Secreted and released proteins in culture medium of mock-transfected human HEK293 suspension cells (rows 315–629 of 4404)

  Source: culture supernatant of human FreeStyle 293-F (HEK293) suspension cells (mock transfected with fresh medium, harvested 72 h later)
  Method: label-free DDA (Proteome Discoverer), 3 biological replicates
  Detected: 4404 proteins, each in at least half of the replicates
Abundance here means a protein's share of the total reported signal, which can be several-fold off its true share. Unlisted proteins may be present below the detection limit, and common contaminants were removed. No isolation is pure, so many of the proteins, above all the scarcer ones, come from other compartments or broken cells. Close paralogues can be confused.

MAT2A [P31153]: 540 ppm; MGAT5 [Q09328]: 540 ppm; HARS1 [P12081]: 530 ppm; RPL10A [P62906]: 530 ppm; GOT1 [P17174]: 530 ppm; COPB2 [P35606]: 530 ppm; LTBP3 [Q9NS15]: 520 ppm; PRMT1 [E9PKG1]: 520 ppm; EIF3L [Q9Y262]: 520 ppm; GMPS [P49915]: 520 ppm; MINPP1 [Q9UNW1]: 520 ppm; PCBP1 [Q15365]: 520 ppm; EXTL2 [Q9UBQ6]: 520 ppm; DHX9 [Q08211]: 520 ppm; IMPDH2 [P12268]: 520 ppm; GLOD4 [F6TLX2]: 520 ppm; YBX1 [P67809]: 520 ppm; PSMD13 [Q9UNM6]: 510 ppm.
KIF5B [P33176]: 510 ppm; TRIM28 [Q13263]: 510 ppm; BLMH [Q13867]: 510 ppm; PITPNB [P48739]: 500 ppm; SF3B3 [Q15393]: 500 ppm; IARS1 [P41252]: 500 ppm; PSMD1 [Q99460]: 500 ppm; UBE2V1 [Q13404]: 500 ppm; TXN [P10599]: 500 ppm; PSMB2 [P49721]: 500 ppm; PGM2 [Q96G03]: 500 ppm; IDI1 [Q13907]: 500 ppm; EIF4B [E7EX17]: 490 ppm; ATP1A1 [P05023]: 480 ppm; AP1B1 [Q10567]: 480 ppm; G3BP1 [Q13283]: 480 ppm; GALNT7 [Q86SF2]: 480 ppm; MEGF8 [Q7Z7M0]: 480 ppm.
FUCA2 [Q9BTY2]: 480 ppm; TUBA1C [Q9BQE3]: 480 ppm; DPP3 [Q9NY33]: 480 ppm; RPLP2 [P05387]: 480 ppm; FDPS [P14324]: 470 ppm; FYN [P06241]: 470 ppm; CSPG4 [Q6UVK1]: 470 ppm; DDX17 [Q92841]: 470 ppm; KARS1 [Q15046]: 470 ppm; ACTN1 [P12814]: 470 ppm; HTRA1 [Q92743]: 470 ppm; GARS1 [P41250]: 460 ppm; PPT1 [P50897]: 460 ppm; OTUB1 [J3KR44]: 460 ppm; ARCN1 [P48444]: 460 ppm; CDC37 [Q16543]: 460 ppm; RDX [A0A2R8Y5S7]: 460 ppm; HEXB [P07686]: 460 ppm.
UBE2M [P61081]: 450 ppm; RBMX [P38159]: 450 ppm; APOE [P02649]: 450 ppm; PSME3 [P61289]: 440 ppm; FRAS1 [Q86XX4]: 440 ppm; ARF1 [P84077]: 440 ppm; APEH [P13798]: 440 ppm; ALDH7A1 [A0A1B0GTG2]: 440 ppm; SNX2 [O60749]: 440 ppm; HYOU1 [Q9Y4L1]: 430 ppm; PSMD11 [O00231]: 430 ppm; EIF5B [O60841]: 430 ppm; FREM2 [Q5SZK8]: 430 ppm; RHOA [P61586]: 430 ppm; HDGF [P51858]: 430 ppm; PSAP [C9JIZ6]: 430 ppm; METAP2 [F8VQZ7]: 430 ppm; PREP [P48147]: 430 ppm.
KCTD12 [Q96CX2]: 430 ppm; USP9X [Q93008]: 430 ppm; MCM7 [P33993]: 430 ppm; CYRIB [Q9NUQ9]: 420 ppm; RAB1B [Q9H0U4]: 420 ppm; QARS1 [P47897]: 420 ppm; NRP1 [E9PEP6]: 420 ppm; OLA1 [Q9NTK5]: 420 ppm; MCM4 [P33991]: 420 ppm; EIF3E [P60228]: 420 ppm; RPL7 [P18124]: 420 ppm; IPO7 [O95373]: 420 ppm; CAD [P27708]: 420 ppm; NUTF2 [P61970]: 420 ppm; PPIC [P45877]: 410 ppm; PCSK5 [Q92824]: 410 ppm; PSMD6 [Q15008]: 410 ppm; PSMD12 [O00232]: 410 ppm.
CPVL [Q9H3G5]: 410 ppm; EIF2S1 [P05198]: 410 ppm; B4GALT4 [O60513]: 410 ppm; ACOT7 [O00154]: 410 ppm; COPA [P53621]: 410 ppm; COPS4 [Q9BT78]: 410 ppm; ADGRL2 [A0A6I8PIV6]: 400 ppm; API5 [Q9BZZ5]: 400 ppm; PDIA6 [Q15084]: 400 ppm; ADSL [A0A1B0GTJ7]: 400 ppm; FAM3C [Q92520]: 400 ppm; CTSD [A0A1B0GVD5]: 400 ppm; ETF1 [P62495]: 390 ppm; SERPINE2 [P07093]: 390 ppm; EIF3G [O75821]: 390 ppm; SEPTIN2 [Q15019]: 390 ppm; CYCS [C9JFR7]: 390 ppm; EDIL3 [O43854]: 390 ppm.
AKR1A1 [P14550]: 390 ppm; GLUL [P15104]: 390 ppm; SUMO2 [P61956]: 390 ppm; B4GALT1 [P15291]: 380 ppm; NAMPT [P43490]: 380 ppm; NUCKS1 [Q9H1E3]: 380 ppm; GFPT1 [Q06210]: 380 ppm; NACA [H0YHX9]: 380 ppm; TCOF1 [Q13428]: 380 ppm; NAXE [Q8NCW5]: 380 ppm; CLIC4 [Q9Y696]: 380 ppm; PRKCSH [K7ELL7]: 380 ppm; MYH10 [P35580]: 380 ppm; ATP6AP1 [Q15904]: 380 ppm; PRMT5 [O14744]: 380 ppm; CRABP2 [P29373]: 380 ppm; PRPS1 [P60891]: 370 ppm; OAF [Q86UD1]: 370 ppm.
SDCBP [O00560]: 370 ppm; RPS18 [P62269]: 370 ppm; HK1 [P19367]: 370 ppm; EIF3I [Q13347]: 370 ppm; SEPTIN11 [D6RER5]: 370 ppm; MIF [P14174]: 360 ppm; GOT2 [P00505]: 360 ppm; NELL2 [Q99435]: 360 ppm; TGFB1 [P01137]: 360 ppm; TSN [Q15631]: 360 ppm; NOMO2 [Q5JPE7]: 360 ppm; RARS1 [P54136]: 360 ppm; ALDOC [P09972]: 350 ppm; SF3A1 [Q15459]: 350 ppm; SRSF1 [J3KTL2]: 350 ppm; PTGFRN [Q9P2B2]: 350 ppm; SEPTIN7 [Q16181]: 350 ppm; SRRT [Q9BXP5]: 350 ppm.
HEXA [P06865]: 350 ppm; RPL6 [Q02878]: 350 ppm; EIF4A3 [P38919]: 350 ppm; RPS16 [P62249]: 350 ppm; RPS3A [P61247]: 350 ppm; RPS2 [P15880]: 340 ppm; USO1 [O60763]: 340 ppm; GDI1 [P31150]: 340 ppm; RNPEP [Q9H4A4]: 340 ppm; DHX15 [O43143]: 340 ppm; MBTPS1 [Q14703]: 340 ppm; EPPK1 [P58107]: 340 ppm; TGFBR3 [Q03167]: 340 ppm; ENPP2 [E7EUF1]: 330 ppm; IGF2R [P11717]: 330 ppm; APRT [P07741]: 330 ppm; SLC3A2 [F5GZS6]: 330 ppm; PSMB3 [P49720]: 330 ppm.
PCBP2 [Q15366]: 330 ppm; PTMA [B8ZZQ6]: 330 ppm; RPA1 [P27694]: 330 ppm; PSMC1 [P62191]: 330 ppm; BMP1 [P13497]: 330 ppm; TPR [P12270]: 330 ppm; ADH5 [P11766]: 330 ppm; EDF1 [O60869]: 330 ppm; UGP2 [E7EUC7]: 330 ppm; CAPZA1 [P52907]: 320 ppm; HSPA6 [P17066]: 320 ppm; LAMA5 [O15230]: 320 ppm; CORO1C [Q9ULV4]: 320 ppm; PSMC6 [A0A087X2I1]: 320 ppm; PIN4 [Q9Y237]: 320 ppm; DDX3X [O00571]: 320 ppm; COTL1 [Q14019]: 320 ppm; SUGT1 [Q9Y2Z0]: 320 ppm.
EFTUD2 [Q15029]: 320 ppm; SERPINI1 [Q99574]: 320 ppm; CBR1 [P16152]: 320 ppm; GSPT1 [P15170]: 320 ppm; SPAG5 [Q96R06]: 320 ppm; COL4A1 [P02462]: 320 ppm; MCM5 [P33992]: 320 ppm; PSMC3 [R4GNH3]: 320 ppm; RAB11B [Q15907]: 310 ppm; RAC1 [P63000]: 310 ppm; RNASET2 [D6RHI9]: 310 ppm; USP5 [P45974]: 310 ppm; KTN1 [Q86UP2]: 310 ppm; HSPE1 [P61604]: 310 ppm; SMOC1 [Q9H4F8]: 310 ppm; SARNP [P82979]: 310 ppm; LOXL2 [Q9Y4K0]: 310 ppm; HUWE1 [Q7Z6Z7]: 310 ppm.
HINT1 [P49773]: 310 ppm; RPL23A [K7EJV9]: 310 ppm; RRM1 [P23921]: 310 ppm; PPP2R2A [P63151]: 310 ppm; DCTN1 [E7EX90]: 310 ppm; SARS [Q5T5C7]: 310 ppm; HSPA9 [P38646]: 310 ppm; MCM3 [P25205]: 310 ppm; CHST14 [Q8NCH0]: 310 ppm; DNPH1 [O43598]: 300 ppm; SND1 [Q7KZF4]: 300 ppm; SPAG9 [O60271]: 300 ppm; SF3B1 [O75533]: 300 ppm; RPS4X [P62701]: 300 ppm; ADAM10 [O14672]: 300 ppm; LTBP2 [Q14767]: 300 ppm; PPM1G [O15355]: 300 ppm; PRPF8 [Q6P2Q9]: 300 ppm.
ADAM9 [Q13443]: 300 ppm; VARS1 [P26640]: 300 ppm; PSME2 [A0A087X1Z3]: 300 ppm; CS [O75390]: 300 ppm; HSPA13 [P48723]: 300 ppm; RPS9 [P46781]: 300 ppm; PGM3 [O95394]: 300 ppm; COPB1 [P53618]: 290 ppm; CPSF2 [Q9P2I0]: 290 ppm; PSMC2 [P35998]: 290 ppm; ENAH [Q8N8S7]: 290 ppm; ALDH9A1 [P49189]: 290 ppm; ESD [P10768]: 290 ppm; RPL12 [P30050]: 290 ppm; C1R [B4DPQ0]: 290 ppm; EXT2 [Q93063]: 290 ppm; FARSB [Q9NSD9]: 290 ppm; LARS1 [A0A6I8PIV1]: 290 ppm.
UBE2K [P61086]: 290 ppm; RPL7A [P62424]: 290 ppm; ACTR1A [P61163]: 290 ppm; NSFL1C [Q9UNZ2]: 290 ppm; PPAT [Q06203]: 290 ppm; IGFBP5 [P24593]: 280 ppm; DIAPH1 [O60610]: 280 ppm; GLRX3 [O76003]: 280 ppm; PCDH7 [O60245]: 280 ppm; LGMN [Q99538]: 280 ppm; BTD [P43251]: 280 ppm; HMCN1 [Q96RW7]: 280 ppm; TPD52L1 [Q16890]: 280 ppm; GSTM3 [P21266]: 280 ppm; EXT1 [Q16394]: 280 ppm; DDX1 [Q92499]: 280 ppm; EIF2B1 [Q14232]: 280 ppm; PFKP [Q01813]: 280 ppm.
PAK2 [Q13177]: 280 ppm; RPS15A [P62244]: 280 ppm; TXNRD1 [F8W809]: 280 ppm; CDV3 [Q9UKY7]: 280 ppm; TXNDC5 [Q8NBS9]: 280 ppm; TBCB [Q99426]: 280 ppm; ADAMTS8 [Q9UP79]: 270 ppm; GRB2 [P62993]: 270 ppm; DSC2 [Q02487]: 270 ppm; DARS1 [P14868]: 270 ppm; NCKAP1 [Q9Y2A7]: 270 ppm; NAP1L4 [Q99733]: 270 ppm; EPB41L2 [O43491]: 270 ppm; HS3ST3B1 [Q9Y662]: 270 ppm; RPA2 [P15927]: 270 ppm; HAPLN3 [H3BTH8]: 270 ppm; CD109 [Q6YHK3]: 260 ppm; THOP1 [P52888]: 260 ppm.
UCHL3 [P15374]: 260 ppm; RPS11 [P62280]: 260 ppm; PPIH [O43447]: 260 ppm; MTR [Q99707]: 260 ppm; PEPD [P12955]: 260 ppm; PSME1 [Q06323]: 260 ppm; SSBP1 [Q04837]: 260 ppm; IPO9 [Q96P70]: 260 ppm; RANGAP1 [P46060]: 260 ppm; DDAH1 [O94760]: 260 ppm; ATP6V1A [P38606]: 260 ppm; PSMD7 [P51665]: 260 ppm; RTCB [Q9Y3I0]: 260 ppm; RPL5 [A0A2R8Y6J3]: 260 ppm; LAP3 [P28838]: 250 ppm; MAP4 [P27816]: 250 ppm; HLA-A [P04439]: 250 ppm; EEA1 [Q15075]: 250 ppm.
AP3D1 [O14617]: 250 ppm; SEPTIN9 [Q9UHD8]: 250 ppm; PSMC5 [P62195]: 250 ppm; H2BC18 [Q5QNW6]: 250 ppm; LTBP4 [Q8N2S1]: 250 ppm; SNRPA [P09012]: 250 ppm; ADGRE5 [P48960]: 250 ppm; ELAVL1 [Q15717]: 250 ppm; RPL10 [P27635]: 250 ppm; PGLS [O95336]: 250 ppm; VPS35 [Q96QK1]: 250 ppm; PPP1CC [P36873]: 250 ppm; SRRM2 [Q9UQ35]: 250 ppm; MARCKS [P29966]: 250 ppm; UBAP2L [Q14157]: 250 ppm; EIF3H [B3KS98]: 250 ppm; ME1 [P48163]: 250 ppm; SSRP1 [Q08945]: 250 ppm.
CILP2 [K7EPJ4]: 240 ppm; CMPK1 [P30085]: 240 ppm; ACACA [Q13085]: 240 ppm; TFG [Q92734]: 240 ppm; APEX1 [P27695]: 240 ppm; FBN1 [P35555]: 240 ppm; G6PD [P11413]: 240 ppm; TIPRL [O75663]: 240 ppm; ADSS2 [P30520]: 240 ppm.